**MKLN1 – Uncharacterized protein, Gallus gallus**

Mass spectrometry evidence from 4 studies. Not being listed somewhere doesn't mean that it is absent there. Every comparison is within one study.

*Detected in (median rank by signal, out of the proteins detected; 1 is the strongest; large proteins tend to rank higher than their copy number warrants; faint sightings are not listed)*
- midbrain | rank 2100 of 5800 (1 study)
- DT40 cells | rank 3200 of 5100 (2 studies, 2500 to 3900)

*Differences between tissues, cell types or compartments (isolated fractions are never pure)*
- migrasomes (collagen) vs cell body — Gallus gallus embryo cells — 1.7-fold higher (n=3)